Title: MMP13 Matrix metalloproteinase___(1 of 37) 3.4.24.38 - Gametolysin / Lysin, Chlamydomonas reinhardtii

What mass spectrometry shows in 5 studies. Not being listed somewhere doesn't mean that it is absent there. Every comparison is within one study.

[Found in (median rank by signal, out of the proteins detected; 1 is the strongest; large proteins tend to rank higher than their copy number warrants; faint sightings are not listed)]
cultured cells	#1200 of 2800 (3 studies, 890 to 1400)

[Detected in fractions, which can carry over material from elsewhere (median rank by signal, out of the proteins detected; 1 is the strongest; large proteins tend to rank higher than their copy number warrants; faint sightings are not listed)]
cultured cells, culture medium	#36 of 690 (1 study)
cultured cells, extracellular vesicles	#140 of 1400 (1 study)

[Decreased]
high light for 24 h vs normal light — Chlamydomonas reinhardtii cells grown photoautotrophically in TP medium (strains CC-124, CC-125 and CC-4375 IFT46::YFP) — 2.7-fold (n=12)